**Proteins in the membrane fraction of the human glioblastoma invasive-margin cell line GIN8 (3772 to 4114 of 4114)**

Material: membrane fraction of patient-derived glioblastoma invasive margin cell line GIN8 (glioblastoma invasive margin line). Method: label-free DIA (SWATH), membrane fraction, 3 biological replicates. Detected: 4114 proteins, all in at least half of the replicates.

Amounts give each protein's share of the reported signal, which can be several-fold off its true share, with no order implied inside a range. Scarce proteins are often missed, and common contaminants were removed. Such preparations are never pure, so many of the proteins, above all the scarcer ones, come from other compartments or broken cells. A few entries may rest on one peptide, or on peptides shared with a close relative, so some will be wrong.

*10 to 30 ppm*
gene name	description
AAMP	Angio-associated migratory cell protein
AASDHPPT	L-aminoadipate-semialdehyde dehydrogenase-phosphopantetheinyl transferase
AKAP1	A-kinase anchor protein 1, mitochondrial
ALDH5A1	Succinate-semialdehyde dehydrogenase, mitochondrial
ANKMY2	Ankyrin repeat and MYND domain-containing protein 2
APOBEC3G	DNA dC->dU-editing enzyme APOBEC-3G
ARFRP1	ADP-ribosylation factor-related protein 1
ARHGAP12	Rho GTPase-activating protein 12
ARHGEF10	Rho guanine nucleotide exchange factor 10
ARL10	ADP-ribosylation factor-like protein 10
ARVCF	Splicing regulator ARVCF
ATPAF2	ATP synthase mitochondrial F1 complex assembly factor 2
BAZ1B	Tyrosine-protein kinase BAZ1B
BCCIP	BRCA2 and CDKN1A-interacting protein
BCLAF1	Bcl-2-associated transcription factor 1
BYSL	Bystin
CCDC88A	Girdin
CCZ1B/CCZ1	Vacuolar fusion protein CCZ1 homolog B
CEP55	Centrosomal protein of 55 kDa
CETN2	Centrin-2
CHD1L	Chromodomain-helicase-DNA-binding protein 1-like
CLSTN1	Calsyntenin-1
CLYBL	Citramalyl-CoA lyase, mitochondrial
CMBL	Carboxymethylenebutenolidase homolog
CNOT10	CCR4-NOT transcription complex subunit 10
COASY	Bifunctional coenzyme A synthase
COL16A1	Collagen alpha-1(XVI) chain
COL2A1	Collagen alpha-1(II) chain
COMMD3	COMM domain-containing protein 3
CTPS2	CTP synthase 2
DCPS	m7GpppX diphosphatase
DCTN3	Dynactin subunit 3
DCUN1D3	DCN1-like protein 3
DCUN1D5	DCN1-like protein 5
DDX56	Probable ATP-dependent RNA helicase DDX56
DGAT1	Diacylglycerol O-acyltransferase 1
DNAJB2	DnaJ homolog subfamily B member 2
EBAG9	Receptor-binding cancer antigen expressed on SiSo cells
ECSIT	Evolutionarily conserved signaling intermediate in Toll pathway, mitochondrial
EFL1	Elongation factor-like GTPase 1
EPN1	Epsin-1
FAM210B	Protein FAM210B, mitochondrial
FAM3A	Protein FAM3A
FASTKD3	FAST kinase domain-containing protein 3, mitochondrial
FASTKD5	FAST kinase domain-containing protein 5, mitochondrial
FIBP	Acidic fibroblast growth factor intracellular-binding protein
FOCAD	Focadhesin
FRMD5	FERM domain-containing protein 5
GEMIN4	Gem-associated protein 4
GMPPA	Mannose-1-phosphate guanylyltransferase regulatory subunit alpha
GMPR2	GMP reductase 2
GOPC	Golgi-associated PDZ and coiled-coil motif-containing protein
GPRIN1	G protein-regulated inducer of neurite outgrowth 1
HAUS6	HAUS augmin-like complex subunit 6
HGFAC	Hepatocyte growth factor activator serine protease
HMMR	Hyaluronan mediated motility receptor
IPO8	Importin-8
LMNB2	Lamin-B2
LONP2	Lon protease homolog 2, peroxisomal
LPP	Lipoma-preferred partner
MAP2K2	Dual specificity mitogen-activated protein kinase kinase 2
MAP2K6	Dual specificity mitogen-activated protein kinase kinase 6
MAPK9	Mitogen-activated protein kinase 9
MED15	Mediator of RNA polymerase II transcription subunit 15
MIEN1	Migration and invasion enhancer 1
MINK1	Misshapen-like kinase 1
MMAB	Corrinoid adenosyltransferase MMAB
MRPS18C	Small ribosomal subunit protein bS18m
MT-CYB	Cytochrome b
MTM1	Myotubularin
MTMR6	Phosphatidylinositol-3,5-bisphosphate 3-phosphatase MTMR6
MTR	Methionine synthase
NACC1	Nucleus accumbens-associated protein 1
NAPRT	Nicotinate phosphoribosyltransferase
NDUFB1	NADH dehydrogenase [ubiquinone] 1 beta subcomplex subunit 1
NFXL1	NF-X1-type zinc finger protein NFXL1
NGEF	Ephexin-1
NIBAN1	Protein Niban 1
NOP10	H/ACA ribonucleoprotein complex subunit 3
NUBP1	Cytosolic Fe-S cluster assembly factor NUBP1
NUDCD1	NudC domain-containing protein 1
NUDCD2	NudC domain-containing protein 2
OXSM	3-oxoacyl-[acyl-carrier-protein] synthase, mitochondrial
PACS1	Phosphofurin acidic cluster sorting protein 1
PALS1	Protein PALS1
PAM	Peptidyl-glycine alpha-amidating monooxygenase
PATL1	Protein PAT1 homolog 1
PCDHB2/PCDHB3	Protocadherin beta-2
PCNT	Pericentrin
PELP1	Proline-, glutamic acid- and leucine-rich protein 1
PIGG	GPI ethanolamine phosphate transferase 2, catalytic subunit
PLRG1	Pleiotropic regulator 1
PPM1F	Protein phosphatase 1F
PXMP2	Peroxisomal membrane protein 2
PXMP4	Peroxisomal membrane protein 4
RAB2B	Ras-related protein Rab-2B
RAB30	Ras-related protein Rab-30
RBM26	RNA-binding protein 26
RNF2	E3 ubiquitin-protein ligase RING2
SCD5	Stearoyl-CoA desaturase 5
SDAD1	Protein SDA1 homolog
SEC11C	Signal peptidase complex catalytic subunit SEC11C
SEH1L	Nucleoporin SEH1
SERPINB8	Serpin B8
SETD3	Actin-histidine N-methyltransferase
SLC25A30	Kidney mitochondrial carrier protein 1
SLC30A5	Proton-coupled zinc antiporter SLC30A5
SLC35B1	Solute carrier family 35 member B1
SLC39A7	Zinc transporter SLC39A7
SLC5A6	Sodium-dependent multivitamin transporter
SMAD4	Mothers against decapentaplegic homolog 4
SMAD5	Mothers against decapentaplegic homolog 5
SMARCA4	SWI/SNF-related matrix-associated actin-dependent regulator of chromatin subfamily A member 4
SMIM26	Small integral membrane protein 26
SMN1	Survival motor neuron protein
SON	Protein SON
SPATA20	Spermatogenesis-associated protein 20
SRGAP1	SLIT-ROBO Rho GTPase-activating protein 1
SRSF4	Serine/arginine-rich splicing factor 4
ST7	Suppressor of tumorigenicity 7 protein
SUN1	SUN domain-containing protein 1
TAF2	Transcription initiation factor TFIID subunit 2
TCF25	Ribosome quality control complex subunit TCF25
TDRKH	Tudor and KH domain-containing protein
THG1L	Probable tRNA(His) guanylyltransferase
THUMPD3	tRNA (guanine(6)-N(2))-methyltransferase THUMP3
TIPRL	TIP41-like protein
TMEM126B	Complex I assembly factor TMEM126B, mitochondrial
TMEM237	Transmembrane protein 237
TRIM26	Tripartite motif-containing protein 26
TRIM56	E3 ubiquitin-protein ligase TRIM56
TRIR	Telomerase RNA component interacting RNase
TUBB2B	Tubulin beta-2B chain
UBE2J1	Ubiquitin-conjugating enzyme E2 J1
UBE2J2	Ubiquitin-conjugating enzyme E2 J2
UPF3B	Regulator of nonsense transcripts 3B
USP33	Ubiquitin carboxyl-terminal hydrolase 33
XPNPEP3	Xaa-Pro aminopeptidase 3
ZCCHC3	Zinc finger CCHC domain-containing protein 3
ZFP91	E3 ubiquitin-protein ligase ZFP91

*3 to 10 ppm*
gene	name
AACS	Acetoacetyl-CoA synthetase
ABRACL	Costars family protein ABRACL
ACAP2	Arf-GAP with coiled-coil, ANK repeat and PH domain-containing protein 2
ACBD3	Golgi resident protein GCP60
ADA	Adenosine deaminase
ADCY9	Adenylate cyclase type 9
ALKBH5	RNA demethylase ALKBH5
AMPH	Amphiphysin
ARMC8	Armadillo repeat-containing protein 8
ARMT1	Damage-control phosphatase ARMT1
ARRB2	Beta-arrestin-2
ATP11B	Phospholipid-transporting ATPase IF
B3GLCT	Beta-1,3-glucosyltransferase
BABAM2	BRISC and BRCA1-A complex member 2
BAZ1A	Bromodomain adjacent to zinc finger domain protein 1A
BNIP2	BCL2/adenovirus E1B 19 kDa protein-interacting protein 2
BNIP3L	BCL2/adenovirus E1B 19 kDa protein-interacting protein 3-like
CADM3	Cell adhesion molecule 3
CAMSAP2	Calmodulin-regulated spectrin-associated protein 2
CCM2	Cerebral cavernous malformations 2 protein
CD320	CD320 antigen
CDH13	Cadherin-13
CEMIP	Cell migration-inducing and hyaluronan-binding protein
CHAF1B	Chromatin assembly factor 1 subunit B
CHCHD6	MICOS complex subunit MIC25
CHSY1	Chondroitin sulfate synthase 1
CLCN6	H(+)/Cl(-) exchange transporter 6
CLU	Clusterin
CMC1	COX assembly mitochondrial protein homolog
CMTR1	Cap-specific mRNA (nucleoside-2'-O-)-methyltransferase 1
CNEP1R1	Nuclear envelope phosphatase-regulatory subunit 1
CNOT11	CCR4-NOT transcription complex subunit 11
CNOT6L	CCR4-NOT transcription complex subunit 6-like
COMMD7	COMM domain-containing protein 7
COQ8A	Atypical kinase COQ8A, mitochondrial
COQ8B	Atypical kinase COQ8B, mitochondrial
CWF19L1	CWF19-like protein 1
DCTN5	Dynactin subunit 5
DDX31	ATP-dependent DNA helicase DDX31
DDX55	ATP-dependent RNA helicase DDX55
DERA	Deoxyribose-phosphate aldolase
DHPS	Deoxyhypusine synthase
DMAC2	Distal membrane-arm assembly complex protein 2
DTX3L	E3 ubiquitin-protein ligase DTX3L
DYNLT3	Dynein light chain Tctex-type 3
EFEMP1	EGF-containing fibulin-like extracellular matrix protein 1
EIF2B5	Translation initiation factor eIF2B subunit epsilon
ELMO2	Engulfment and cell motility protein 2
EMC9	ER membrane protein complex subunit 9
EXT1	Exostosin-1
FAM91A1	Protein FAM91A1
FBLIM1	Filamin-binding LIM protein 1
FBXL20	F-box/LRR-repeat protein 20
FCGRT	IgG receptor FcRn large subunit p51
FKBP15	FK506-binding protein 15
FOSL1	Fos-related antigen 1
FZD1	Frizzled-1
GLMN	Glomulin
GOLGA1	Golgin subfamily A member 1
GOLM1	Golgi membrane protein 1
GPAM	Glycerol-3-phosphate acyltransferase 1, mitochondrial
GRB10	Growth factor receptor-bound protein 10
GTF2B	Transcription initiation factor IIB
GTPBP6	Putative GTP-binding protein 6
HECTD3	E3 ubiquitin-protein ligase HECTD3
HELLS	Lymphoid-specific helicase
HOOK3	Protein Hook homolog 3
HPF1	Histone PARylation factor 1
HSD17B8	(3R)-3-hydroxyacyl-CoA dehydrogenase
IDUA	Alpha-L-iduronidase
IFI27L2	Interferon alpha-inducible protein 27-like protein 2
IMPDH1	Inosine-5'-monophosphate dehydrogenase 1
ITGB1BP1	Integrin beta-1-binding protein 1
JPT1	Jupiter microtubule associated homolog 1
JPT2	Jupiter microtubule associated homolog 2
KNTC1	Kinetochore-associated protein 1
LEPROT	Leptin receptor gene-related protein
LGALS9	Galectin-9
LMBR1/LMBR1L	Limb region 1 protein homolog
LMCD1	LIM and cysteine-rich domains protein 1
LRWD1	Leucine-rich repeat and WD repeat-containing protein 1
LUC7L3	Luc7-like protein 3
LYRM7	Complex III assembly factor LYRM7
MAOA	Amine oxidase [flavin-containing] A
MAP3K7	Mitogen-activated protein kinase kinase kinase 7
MAPK7	Mitogen-activated protein kinase 7
MARCKSL1	MARCKS-related protein
MED1	Mediator of RNA polymerase II transcription subunit 1
MED13	Mediator of RNA polymerase II transcription subunit 13
MEMO1	Protein MEMO1
MICALL1	MICAL-like protein 1
MKRN2	E3 ubiquitin-protein ligase makorin-2
MLST8	Target of rapamycin complex subunit LST8
MON2	Protein MON2 homolog
MRPL52	Large ribosomal subunit protein mL52
MT-ND4	NADH-ubiquinone oxidoreductase chain 4
MTHFSD	Methenyltetrahydrofolate synthase domain-containing protein
MTMR1	Phosphatidylinositol-3-phosphate phosphatase MTMR1
MYD88	Myeloid differentiation primary response protein MyD88
NAA35	N-alpha-acetyltransferase 35, NatC auxiliary subunit
NFIC	Nuclear factor 1 C-type
NGLY1	Peptide-N(4)-(N-acetyl-beta-glucosaminyl)asparagine amidase
NIFK	MKI67 FHA domain-interacting nucleolar phosphoprotein
NLRX1	NLR family member X1
NOC2L	Nucleolar complex protein 2 homolog
NPM3	Nucleoplasmin-3
NUP35	Nucleoporin NUP35
ODF2	Outer dense fiber protein 2
OSMR	Oncostatin-M-specific receptor subunit beta
PARS2	Probable proline--tRNA ligase, mitochondrial
PCNX3	Pecanex-like protein 3
PDCD2	Programmed cell death protein 2
PDSS2	All trans-polyprenyl-diphosphate synthase PDSS2
PDXDC1	Pyridoxal-dependent decarboxylase domain-containing protein 1
PEMT	Phosphatidylethanolamine N-methyltransferase
PEX1	Peroxisomal ATPase PEX1
PEX13	Peroxisomal membrane protein PEX13
PHLDA3	Pleckstrin homology-like domain family A member 3
PIGO	GPI ethanolamine phosphate transferase 3, catalytic subunit
PKMYT1	Membrane-associated tyrosine- and threonine-specific cdc2-inhibitory kinase
PKP4	Plakophilin-4
PLAA	Phospholipase A-2-activating protein
PLD2	Phospholipase D2
PLSCR3	Phospholipid scramblase 3
POLD2	DNA polymerase delta subunit 2
PPM1G	Protein phosphatase 1G
PPP1R11	E3 ubiquitin-protein ligase PPP1R11
PPP1R9B	Neurabin-2
PPP2R1B	Serine/threonine-protein phosphatase 2A 65 kDa regulatory subunit A beta isoform
PRPSAP1	Phosphoribosyl pyrophosphate synthase-associated protein 1
PRSS23	Serine protease 23
PUM3	Pumilio homolog 3
RAB3GAP1	Rab3 GTPase-activating protein catalytic subunit
RAB3GAP2	Rab3 GTPase-activating protein non-catalytic subunit
RBM42	RNA-binding protein 42
RELA	Transcription factor p65
RIN1	Ras and Rab interactor 1
RPIA	Ribose-5-phosphate isomerase
RPRD1A	Regulation of nuclear pre-mRNA domain-containing protein 1A
RUFY1	RUN and FYVE domain-containing protein 1
SARNP	SAP domain-containing ribonucleoprotein
SART1	U4/U6.U5 tri-snRNP-associated protein 1
SBF1	Myotubularin-related protein 5
SCAP	Sterol regulatory element-binding protein cleavage-activating protein
SDHC	Succinate dehydrogenase cytochrome b560 subunit, mitochondrial
SDK1	Protein sidekick-1
SHISA4	Protein shisa-4
SIDT2	SID1 transmembrane family member 2
SIPA1L2	Signal-induced proliferation-associated 1-like protein 2
SLC4A1AP	Kanadaptin
SLC66A3	Solute carrier family 66 member 3
SLC67A1	Solute carrier family 67 member A1
SMG9	Nonsense-mediated mRNA decay factor SMG9
SNAP47	Synaptosomal-associated protein 47
SP1	Transcription factor Sp1
SPCS1	Signal peptidase complex subunit 1
SPPL2B	Signal peptide peptidase-like 2B
SPR	Sepiapterin reductase
STEEP1	STING ER exit protein
STK3	Serine/threonine-protein kinase 3
SUOX	Sulfite oxidase, mitochondrial
SUPT4H1	Transcription elongation factor SPT4
SUPT5H	Transcription elongation factor SPT5
SYAP1	Synapse-associated protein 1
SYTL2	Synaptotagmin-like protein 2
TAOK2	Serine/threonine-protein kinase TAO2
THOP1	Thimet oligopeptidase
TLCD3A	TLC domain-containing protein 3A
TMBIM1	Protein lifeguard 3
TMED3	Transmembrane emp24 domain-containing protein 3
TMEM120A	Transmembrane protein 120A
TMEM147	BOS complex subunit TMEM147
TMEM47	Transmembrane protein 47
TMEM50A	Transmembrane protein 50A
TMEM50B	Transmembrane protein 50B
TMF1	TATA element modulatory factor
TP53RK	EKC/KEOPS complex subunit TP53RK
TRAF1	TNF receptor-associated factor 1
TRAF2	TNF receptor-associated factor 2
TRIM32	E3 ubiquitin-protein ligase TRIM32
TSR2	Pre-rRNA-processing protein TSR2 homolog
TTC13	Tetratricopeptide repeat protein 13
TYK2	Non-receptor tyrosine-protein kinase TYK2
UBE2O	(E3-independent) E2 ubiquitin-conjugating enzyme
UBE2Q1	Ubiquitin-conjugating enzyme E2 Q1
UBE2V2	Ubiquitin-conjugating enzyme E2 variant 2
UBE4A	Ubiquitin conjugation factor E4 A
UNC93B1	Protein unc-93 homolog B1
VAV2	Guanine nucleotide exchange factor VAV2
VPS33B	Vacuolar protein sorting-associated protein 33B
VPS41	Vacuolar protein sorting-associated protein 41 homolog
WDR26	WD repeat-containing protein 26
WDR43	WD repeat-containing protein 43
WDR44	WD repeat-containing protein 44
WDR5	WD repeat-containing protein 5

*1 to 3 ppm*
gene	protein
CHCHD7	Coiled-coil-helix-coiled-coil-helix domain-containing protein 7
CHPF	Chondroitin sulfate synthase 2
FANCI	Fanconi anemia group I protein
FN3K	Fructosamine-3-kinase
MPI	Mannose-6-phosphate isomerase
NRF1	Nuclear respiratory factor 1
PYCR3	Pyrroline-5-carboxylate reductase 3
RPAP3	RNA polymerase II-associated protein 3